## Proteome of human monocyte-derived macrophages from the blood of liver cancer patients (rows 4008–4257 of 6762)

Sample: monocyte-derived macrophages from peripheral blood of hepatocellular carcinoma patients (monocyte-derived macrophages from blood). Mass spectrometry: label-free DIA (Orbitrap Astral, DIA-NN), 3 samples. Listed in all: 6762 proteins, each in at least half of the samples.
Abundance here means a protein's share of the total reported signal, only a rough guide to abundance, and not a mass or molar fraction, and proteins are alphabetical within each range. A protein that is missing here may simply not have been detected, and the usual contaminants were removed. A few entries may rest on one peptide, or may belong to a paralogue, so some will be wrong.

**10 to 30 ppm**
A0A3B3ISG8 NADH dehydrogenase [ubiquinone] 1 alpha subcomplex subunit 9, mitochondrial
ABCB9 ABC-type oligopeptide transporter ABCB9
ABCD4 Lysosomal cobalamin transporter ABCD4
ACSF2 Medium-chain acyl-CoA ligase ACSF2, mitochondrial
ADAM2 Disintegrin and metalloproteinase domain-containing protein 2
ADCY8 Adenylate cyclase type 8
AGFG1 Arf-GAP domain and FG repeat-containing protein 1
AKR1E2 1,5-anhydro-D-fructose reductase
ALAD Delta-aminolevulinic acid dehydratase
ALOX5 Polyunsaturated fatty acid 5-lipoxygenase
AMPD3 AMP deaminase 3
AP4E1 AP-4 complex subunit epsilon-1
APPL1 DCC-interacting protein 13-alpha
ARMC1 Armadillo repeat-containing protein 1
ASF1A Histone chaperone ASF1A
ATAD2 ATPase family AAA domain-containing protein 2
ATG3 Ubiquitin-like-conjugating enzyme ATG3
ATG4B Cysteine protease ATG4B
ATG9A Autophagy-related protein 9A
ATXN2 Ataxin 2
BMP2K BMP-2-inducible protein kinase
BRCC3 Lys-63-specific deubiquitinase BRCC36
BRD3 Bromodomain-containing protein 3
C12orf57 Protein C10
CACTIN Splicing factor Cactin
CANT1 Soluble calcium-activated nucleotidase 1
CARD9 Caspase recruitment domain-containing protein 9
CBS Cystathionine beta-synthase
CCDC51 Mitochondrial potassium channel
CCDC88A Girdin
CCDC88B Coiled-coil domain-containing protein 88B
CCL5 C-C motif chemokine 5
CD2BP2 CD2 antigen cytoplasmic tail-binding protein 2
CD40 Tumor necrosis factor receptor superfamily member 5
CDC27 Cell division cycle protein 27 homolog
CDC42BPB Serine/threonine-protein kinase MRCK beta
CDK1 Cyclin-dependent kinase 1
CDK2 Cyclin-dependent kinase 2
CDK4 Cyclin-dependent kinase 4
CDK5RAP2 CDK5 regulatory subunit-associated protein 2
CENPV Centromere protein V
CHMP4A Charged multivesicular body protein 4a
CHSY1 Chondroitin sulfate synthase 1
CHUK Inhibitor of nuclear factor kappa-B kinase subunit alpha
CIAO1 Probable cytosolic iron-sulfur protein assembly protein CIAO1
CMSS1 Protein CMSS1
COASY Bifunctional coenzyme A synthase
COIL Coilin
COQ6 Ubiquinone biosynthesis monooxygenase COQ6, mitochondrial
COX16 Cytochrome c oxidase assembly protein COX16 homolog, mitochondrial
CPPED1 Serine/threonine-protein phosphatase CPPED1
CSGALNACT2 Chondroitin sulfate N-acetylgalactosaminyltransferase 2
CXADR Coxsackievirus and adenovirus receptor
DAP Death-associated protein 1
DCAF8 DDB1- and CUL4-associated factor 8
DCP1A mRNA-decapping enzyme 1A
DCTPP1 dCTP pyrophosphatase 1
DDX28 Probable ATP-dependent RNA helicase DDX28
DEF6 Differentially expressed in FDCP 6 homolog
DENND4B DENN domain-containing protein 4B
DFFA DNA fragmentation factor subunit alpha
DGKZ Diacylglycerol kinase zeta
DOCK9 Dedicator of cytokinesis 9
DUSP23 Dual specificity protein phosphatase 23
EDEM2 ER degradation-enhancing alpha-mannosidase-like protein 2
EEPD1 Endonuclease/exonuclease/phosphatase family domain-containing protein 1
EIF2B5 Translation initiation factor eIF2B subunit epsilon
EIF4E2 Eukaryotic translation initiation factor 4E type 2
ELMO2 Engulfment and cell motility protein 2
ELMOD2 ELMO domain-containing protein 2
EML4 Echinoderm microtubule-associated protein-like 4
EP300 Histone acetyltransferase p300
EPHB2 Ephrin type-B receptor 2
EXD2 Exonuclease 3'-5' domain-containing protein 2
EZH2 Histone-lysine N-methyltransferase EZH2
FADS1 Acyl-CoA (8-3)-desaturase
FADS3 Fatty acid desaturase 3
FAM107B Protein FAM107B
FAM120A Constitutive coactivator of PPAR-gamma-like protein 1
FAM83H Protein FAM83H
FASTKD2 FAST kinase domain-containing protein 2, mitochondrial
FBLN1 Fibulin-1
FBP2 Fructose-1,6-bisphosphatase isozyme 2
FCHO2 F-BAR domain only protein 2
FLYWCH2 FLYWCH family member 2
FPGS Folylpolyglutamate synthase, mitochondrial
GAPVD1 GTPase-activating protein and VPS9 domain-containing protein 1
GCLM Glutamate--cysteine ligase regulatory subunit
GCSH Glycine cleavage system H protein, mitochondrial
GDAP1 Ganglioside-induced differentiation-associated protein 1
GMIP GEM-interacting protein
GOLGA1 Golgin subfamily A member 1
GOLGA8S Golgin subfamily A member 8S
GPATCH8 G patch domain-containing protein 8
GSTZ1 maleylacetoacetate isomerase
H2BC5 Histone H2B type 1-D
HINT3 Adenosine 5'-monophosphoramidase HINT3
HSPG2 Basement membrane-specific heparan sulfate proteoglycan core protein
IBA57 Iron-sulfur cluster assembly factor IBA57, mitochondrial
IDUA Alpha-L-iduronidase
IKBKG NF-kappa-B essential modulator
INTS1 Integrator complex subunit 1
INTS7 Integrator complex subunit 7
IPO9 Importin-9
IRF2BP1 Interferon regulatory factor 2-binding protein 1
ISG20L2 Interferon-stimulated 20 kDa exonuclease-like 2
KLHL29 Kelch-like protein 29
LEO1 RNA polymerase-associated protein LEO1
LGALS8 Galectin
LRP10 Low-density lipoprotein receptor-related protein 10
MALSU1 Mitochondrial assembly of ribosomal large subunit protein 1
MAP7D1 MAP7 domain-containing protein 1
MAPKAPK3 MAP kinase-activated protein kinase 3
MARF1 Meiosis regulator and mRNA stability factor 1
MCM3AP Germinal-center associated nuclear protein
MCRS1 Microspherule protein 1
MED1 Mediator of RNA polymerase II transcription subunit 1
MED25 Mediator of RNA polymerase II transcription subunit 25
MEF2C Myocyte-specific enhancer factor 2C
METTL17 Ribosome assembly protein METTL17, mitochondrial
METTL3 N(6)-adenosine-methyltransferase catalytic subunit METTL3
METTL9 Protein-L-histidine N-pros-methyltransferase
MIDEAS Mitotic deacetylase associated SANT domain protein
MINPP1 Multiple inositol polyphosphate phosphatase 1
MMAA Methylmalonic aciduria type A protein, mitochondrial
MMGT1 ER membrane protein complex subunit 5
MMP19 Matrix metalloproteinase-19
MMP2 72 kDa type IV collagenase
MRI1 Methylthioribose-1-phosphate isomerase
MRPL57 Large ribosomal subunit protein mL63
MSTO1 Protein misato homolog 1
MT1H Metallothionein
MTERF3 Transcription termination factor 3, mitochondrial
MTFMT Methionyl-tRNA formyltransferase, mitochondrial
MYO1A Unconventional myosin-Ia
MYO1C Unconventional myosin-Ic
NAA15 N-alpha-acetyltransferase 15, NatA auxiliary subunit
NBN Nibrin
NDUFAF7 Protein arginine methyltransferase NDUFAF7, mitochondrial
NECAP2 Adaptin ear-binding coat-associated protein 2
NHLRC2 NHL repeat-containing protein 2
NOP9 Nucleolar protein 9
NOTCH2 Neurogenic locus notch homolog protein 2
NR1I3 Nuclear receptor subfamily 1 group I member 3
NUS1 Dehydrodolichyl diphosphate synthase complex subunit NUS1
OFD1 Centriole and centriolar satellite protein OFD1
OGFRL1 Opioid growth factor receptor-like protein 1
OXLD1 Oxidoreductase-like domain-containing protein 1
P4HTM Transmembrane prolyl 4-hydroxylase
PAQR5 Membrane progestin receptor gamma
PBK Lymphokine-activated killer T-cell-originated protein kinase
PDLIM4 PDZ and LIM domain protein 4
PECR Peroxisomal trans-2-enoyl-CoA reductase
PEX19 Peroxisomal biogenesis factor 19
PFKFB3 6-phosphofructo-2-kinase/fructose-2,6-bisphosphatase 3
PGM3 Phosphoacetylglucosamine mutase
PHF12 PHD finger protein 12
PHPT1 14 kDa phosphohistidine phosphatase
PIGK GPI-anchor transamidase
PIK3R1 Phosphatidylinositol 3-kinase regulatory subunit alpha
PIP4P1 Type 1 phosphatidylinositol 4,5-bisphosphate 4-phosphatase
PLA2G4C Cytosolic phospholipase A2 gamma
PLSCR1 Phospholipid scramblase 1
PMVK Phosphomevalonate kinase
POU2F1 POU domain, class 2, transcription factor 1
PPOX Protoporphyrinogen oxidase
PPP1R12A Protein phosphatase 1 regulatory subunit 12A
PPP2R5D Serine/threonine-protein phosphatase 2A 56 kDa regulatory subunit delta isoform
PPP4R3B Serine/threonine-protein phosphatase 4 regulatory subunit 3B
PRRC2A Protein PRRC2A
PSME3IP1 PSME3-interacting protein
PTDSS2 Phosphatidylserine synthase 2
PTGR1 Prostaglandin reductase 1
PTGR2 Prostaglandin reductase 2
PTPMT1 Phosphatidylglycerophosphatase and protein-tyrosine phosphatase 1
PTPN2 Tyrosine-protein phosphatase non-receptor type 2
PTRH1 Peptidyl-tRNA hydrolase
PUS7 Pseudouridylate synthase 7 homolog
PUS7L Pseudouridylate synthase PUS7L
RALBP1 RalA-binding protein 1
RBM42 RNA-binding protein 42
RCOR3 REST corepressor 3
REPS1 RalBP1-associated Eps domain-containing protein 1
RILPL2 RILP-like protein 2
RNF130 E3 ubiquitin-protein ligase RNF130
RNF149 E3 ubiquitin-protein ligase RNF149
RPF1 Ribosome production factor 1
RSPRY1 RING finger and SPRY domain-containing protein 1
SAP130 Sin3A associated protein 130
SDHAF2 Succinate dehydrogenase assembly factor 2, mitochondrial
SDR39U1 Epimerase family protein SDR39U1
SELENOT Thioredoxin reductase-like selenoprotein T
SERPINB10 Serpin B10
SERPIND1 Heparin cofactor 2
SERPINE2 Glia-derived nexin
SIN3A Paired amphipathic helix protein Sin3a
SLC25A15 Mitochondrial ornithine transporter 1
SLC27A3 Long-chain fatty acid transport protein 3
SLC2A6 Solute carrier family 2, facilitated glucose transporter member 6
SLC30A5 Proton-coupled zinc antiporter SLC30A5
SLC35B2 Adenosine 3'-phospho 5'-phosphosulfate transporter 1
SLC35F6 Solute carrier family 35 member F6
SLC5A6 Sodium-dependent multivitamin transporter
SLC9A7 Sodium/hydrogen exchanger 7
SLU7 Pre-mRNA-splicing factor SLU7
SP1 Transcription factor Sp1
SPTBN1 Spectrin beta chain, non-erythrocytic 1
SPTLC2 Serine palmitoyltransferase 2
SSUH2 Protein SSUH2 homolog
STAG1 Cohesin subunit SA-1
STAT3 Signal transducer and activator of transcription 3
STAT6 Signal transducer and activator of transcription 6
STX10 Syntaxin-10
STX17 Syntaxin-17
SYAP1 Synapse-associated protein 1
TAB1 TGF-beta-activated kinase 1 and MAP3K7-binding protein 1
TAF5 Transcription initiation factor TFIID subunit 5
TBP TATA-box-binding protein
THEM4 Acyl-coenzyme A thioesterase THEM4
TIMM17A Mitochondrial import inner membrane translocase subunit Tim17-A
TIMM23 Mitochondrial import inner membrane translocase subunit Tim23
TMEM177 Transmembrane protein 177
TMEM87A Transmembrane protein 87A
TMPPE Transmembrane protein with metallophosphoesterase domain
TNFAIP8L3 Tumor necrosis factor alpha-induced protein 8-like protein 3
TNS1 Tensin 1
TRAK1 Trafficking kinesin protein 1
TRIM24 Transcription intermediary factor 1-alpha
TRIR Telomerase RNA component interacting RNase
TRIT1 tRNA dimethylallyltransferase
TSN Translin
TSPAN14 Tetraspanin-14
TSR1 Pre-rRNA-processing protein TSR1 homolog
TSSC4 U5 small nuclear ribonucleoprotein TSSC4
TTC1 Tetratricopeptide repeat protein 1
TTC38 Tetratricopeptide repeat protein 38
TXLNA Alpha-taxilin
UBA7 Ubiquitin-like modifier-activating enzyme 7
UBAC2 Ubiquitin-associated domain-containing protein 2
UBE2R2 Ubiquitin-conjugating enzyme E2 R2
UBL5 Ubiquitin-like protein 5
UBQLN2 Ubiquilin-2
UTP3 Something about silencing protein 10
VAV1 Proto-oncogene vav
VPS26C Vacuolar protein sorting-associated protein 26C
YEATS4 YEATS domain-containing protein 4
YIPF1 Protein YIPF1
YIPF6 Protein YIPF6
ZMYM3 Zinc finger MYM-type protein 3
ZSCAN32 Zinc finger and SCAN domain containing 32